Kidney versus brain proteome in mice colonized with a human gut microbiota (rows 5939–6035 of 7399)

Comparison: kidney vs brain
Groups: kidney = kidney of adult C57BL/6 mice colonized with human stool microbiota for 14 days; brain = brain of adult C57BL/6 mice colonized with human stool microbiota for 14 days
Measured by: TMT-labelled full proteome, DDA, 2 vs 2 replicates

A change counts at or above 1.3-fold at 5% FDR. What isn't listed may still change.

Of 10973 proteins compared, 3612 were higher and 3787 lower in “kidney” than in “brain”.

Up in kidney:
Otud3 (OTU domain-containing protein 3) [B1AZ99]: 1.5×, q=0.0008; Fam107b (Protein FAM107B) [Q3TGF2]: 1.5×, q=0.0008; Umps (Uridine 5'-monophosphate synthase) [P13439]: 1.5×, q=0.0008; Ndufs7 (NADH dehydrogenase [ubiquinone] iron-sulfur protein 7, mitochondrial) [Q9DC70]: 1.5×, q=0.0008; Sox6 (Transcription factor SOX-6) [P40645]: 1.4×, q=0.002; Atp5f1d (ATP synthase F(1) complex subunit delta, mitochondrial) [Q9D3D9]: 1.4×, q=0.0008; Ndufa10 (NADH dehydrogenase [ubiquinone] 1 alpha subcomplex subunit 10, mitochondrial) [Q99LC3]: 1.4×, q=0.0008; Igbp1 (Immunoglobulin-binding protein 1) [Q61249]: 1.4×, q=0.0008; Brix1 (Ribosome biogenesis protein BRX1 homolog) [Q9DCA5]: 1.4×, q=0.0008; Eif4e (Eukaryotic translation initiation factor 4E) [P63073]: 1.4×, q=0.0008; Fech (Ferrochelatase, mitochondrial) [P22315]: 1.4×, q=0.0009; Vwa5a (von Willebrand factor A domain-containing protein 5A) [Q99KC8]: 1.4×, q=0.0008; Dnaaf10 (Dynein axonemal assembly factor 10) [Q8BGF3]: 1.4×, q=0.0008; Rab19 (Ras-related protein Rab-19) [P35294]: 1.4×, q=0.003; Lpin1 (Phosphatidate phosphatase LPIN1) [Q91ZP3]: 1.4×, q=0.0008; Rad23a (UV excision repair protein RAD23 homolog A) [P54726]: 1.4×, q=0.0009; Rpl5 (Large ribosomal subunit protein uL18) [P47962]: 1.4×, q=0.0008; Kifc3 (Kinesin-like protein KIFC3) [O35231]: 1.4×, q=0.0008; Srek1ip1 (Protein SREK1IP1) [Q4V9W2]: 1.4×, q=0.001; Ndufa5 (NADH dehydrogenase [ubiquinone] 1 alpha subcomplex subunit 5) [Q9CPP6]: 1.4×, q=0.0008; Mustn1 (Musculoskeletal embryonic nuclear protein 1) [Q99JI1]: 1.4×, q=0.001; Marf1 (Meiosis regulator and mRNA stability factor 1) [Q8BJ34]: 1.4×, q=0.002; Fbh1 (F-box DNA helicase 1) [Q8K2I9]: 1.4×, q=0.0008; Ndufb5 (NADH dehydrogenase [ubiquinone] 1 beta subcomplex subunit 5, mitochondrial) [Q9CQH3]: 1.4×, q=0.0008; Pigg (GPI ethanolamine phosphate transferase 2) [D3Z3Y1]: 1.4×, q=0.0008; Stam2 (Signal transducing adapter molecule 2) [O88811]: 1.4×, q=0.0008; Polr1b (DNA-directed RNA polymerase I subunit RPA2) [P70700]: 1.4×, q=0.0008; Trub2 (Pseudouridylate synthase TRUB2, mitochondrial) [Q91WG3]: 1.4×, q=0.0008; Sec13 (Protein SEC13 homolog) [Q9D1M0]: 1.4×, q=0.0008; Atp5mk (ATP synthase F(0) complex subunit k, mitochondrial) [Q78IK2]: 1.4×, q=0.0008.
Tap2 (Antigen peptide transporter 2) [P36371]: 1.4×, q=0.004; Myl12b (Myosin regulatory light chain 12B) [Q3THE2]: 1.4×, q=0.0008; Clk4 (Dual specificity protein kinase CLK4) [O35493]: 1.4×, q=0.0008; Rrp1b (Ribosomal RNA processing protein 1 homolog B) [Q91YK2]: 1.4×, q=0.0008; Ndufs2 (NADH dehydrogenase [ubiquinone] iron-sulfur protein 2, mitochondrial) [Q91WD5]: 1.4×, q=0.0008; Rpl27 (Large ribosomal subunit protein eL27) [P61358]: 1.4×, q=0.001; H2-T23 (H-2 class I histocompatibility antigen, D-37 alpha chain) [P06339]: 1.4×, q=0.002; Antkmt (Adenine nucleotide translocase lysine N-methyltransferase) [Q501J2]: 1.4×, q=0.0008; Plekha6 (Pleckstrin homology domain-containing family A member 6) [Q7TQG1]: 1.4×, q=0.0008; Mpg (DNA-3-methyladenine glycosylase) [Q04841]: 1.4×, q=0.0008; Gatb (Glutamyl-tRNA(Gln) amidotransferase subunit B, mitochondrial) [Q99JT1]: 1.4×, q=0.0008; Tmem33 (Transmembrane protein 33) [Q9CR67]: 1.4×, q=0.0008; Smarcc1 (SWI/SNF complex subunit SMARCC1) [P97496]: 1.4×, q=0.0008; Alkbh3 (Alpha-ketoglutarate-dependent dioxygenase alkB homolog 3) [Q8K1E6]: 1.4×, q=0.0008; Mgat4b (Alpha-1,3-mannosyl-glycoprotein 4-beta-N-acetylglucosaminyltransferase B) [Q812F8]: 1.4×, q=0.0008; Ireb2 (Iron-responsive element-binding protein 2) [Q811J3]: 1.4×, q=0.0008; Q3TEI4 (Uncharacterized protein C15orf39 homolog): 1.4×, q=0.001; Iars2 (Isoleucine--tRNA ligase, mitochondrial) [Q8BIJ6]: 1.4×, q=0.0008.

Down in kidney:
Gna13 (Guanine nucleotide-binding protein subunit alpha-13) [P27601]: 1.6×, q=0.0004; Sowaha (Ankyrin repeat domain-containing protein SOWAHA) [Q8BLS7]: 1.6×, q=0.0004; Josd1 (Josephin-1) [Q9DBJ6]: 1.6×, q=0.0004; Apc2 (Adenomatous polyposis coli protein 2) [Q9Z1K7]: 1.6×, q=0.0004; Sgf29 (SAGA-associated factor 29) [Q9DA08]: 1.6×, q=0.0004; Tnip1 (TNFAIP3-interacting protein 1) [Q9WUU8]: 1.6×, q=0.0004; Strip1 (Striatin-interacting protein 1) [Q8C079]: 1.6×, q=0.0004; Ube2q1 (Ubiquitin-conjugating enzyme E2 Q1) [Q7TSS2]: 1.6×, q=0.0004; Vnn3 (Vascular non-inflammatory molecule 3) [Q9QZ25]: 1.6×, q=0.0006; Tatdn2 (TatD DNase domain-containing 2) [B7ZNL9]: 1.6×, q=0.0005; Ranbp17 (Ran-binding protein 17) [Q99NF8]: 1.6×, q=0.0004; Vbp1 (Prefoldin subunit 3) [P61759]: 1.6×, q=0.0004; Tcf7l2 (Transcription factor 7-like 2) [Q924A0]: 1.6×, q=0.001; Asb13 (Ankyrin repeat and SOCS box protein 13) [Q8VBX0]: 1.6×, q=0.0005; Tiprl (TIP41-like protein) [Q8BH58]: 1.6×, q=0.0004; Xpo7 (Exportin-7) [Q9EPK7]: 1.6×, q=0.0004; Gjc2 (Gap junction gamma-2 protein) [Q8BQU6]: 1.6×, q=0.0005; Bcat1 (Branched-chain-amino-acid aminotransferase, cytosolic) [P24288]: 1.6×, q=0.0004; Limch1 (LIM and calponin homology domains-containing protein 1) [Q3UH68]: 1.6×, q=0.0004; Atg101 (Autophagy-related protein 101) [Q9D8Z6]: 1.6×, q=0.0004.
Hdhd2 (Haloacid dehalogenase-like hydrolase domain-containing protein 2) [Q3UGR5]: 1.6×, q=0.0004; Pank4 (4'-phosphopantetheine phosphatase) [Q80YV4]: 1.6×, q=0.0004; Kcnj4 (Inward rectifier potassium channel 4) [P52189]: 1.6×, q=0.0005; Vps33b (Vacuolar protein sorting-associated protein 33B) [P59016]: 1.6×, q=0.0004; Nipal2 (NIPA-like protein 2) [Q91WC7]: 1.6×, q=0.0005; Tsnax (Translin-associated protein X) [Q9QZE7]: 1.6×, q=0.0004; Idh3b (Isocitrate dehydrogenase) [Q91VA7]: 1.6×, q=0.0004; Ppp1r11 (E3 ubiquitin-protein ligase PPP1R11) [Q8K1L5]: 1.6×, q=0.01; Gtdc1 (tRNA-queuosine alpha-mannosyltransferase) [Q8BW56]: 1.6×, q=0.0005; Rab37 (Ras-related protein Rab-37) [Q9JKM7]: 1.6×, q=0.0007; Pin1rt1 (Peptidyl-prolyl cis-trans isomerase) [Q3ULQ2]: 1.6×, q=0.0004; Cars1 (Cysteine--tRNA ligase, cytoplasmic) [Q9ER72]: 1.6×, q=0.0004; Selenon (Selenoprotein N) [D3Z2R5]: 1.6×, q=0.0006; Wrnip1 (ATPase WRNIP1) [Q91XU0]: 1.6×, q=0.0005; Znf827 (Zinc finger protein 827) [Q505G8]: 1.6×, q=0.0006; Pde5a (cGMP-specific 3',5'-cyclic phosphodiesterase) [Q8CG03]: 1.6×, q=0.0005; Pcdhga10 (Protocadherin gamma A10) [Q91XY9]: 1.6×, q=0.0006; Smarcd3 (SWI/SNF-related matrix-associated actin-dependent regulator of chromatin subfamily D member 3) [Q6P9Z1]: 1.6×, q=0.0005; Dock9 (Dedicator of cytokinesis protein 9) [Q8BIK4]: 1.6×, q=0.0005; Fbxo3 (F-box only protein 3) [Q9DC63]: 1.6×, q=0.0005.
Snx12 (Sorting nexin-12) [O70493]: 1.6×, q=0.0005; Dop1a (Protein DOP1A) [Q8BL99]: 1.6×, q=0.0005; Nudc (Nuclear migration protein nudC) [O35685]: 1.6×, q=0.0005; Zfyve27 (Protrudin) [Q3TXX3]: 1.6×, q=0.0005; Rusc2 (AP-4 complex accessory subunit RUSC2) [Q80U22]: 1.6×, q=0.0005; Zfp37 (Zinc finger protein 37) [P17141]: 1.6×, q=0.0005; Atp2c1 (Calcium-transporting ATPase type 2C member 1) [Q80XR2]: 1.6×, q=0.0005; Kcnq3 (Potassium voltage-gated channel subfamily KQT member 3) [Q8K3F6]: 1.6×, q=0.0005; Glmn (Glomulin) [Q8BZM1]: 1.6×, q=0.0005.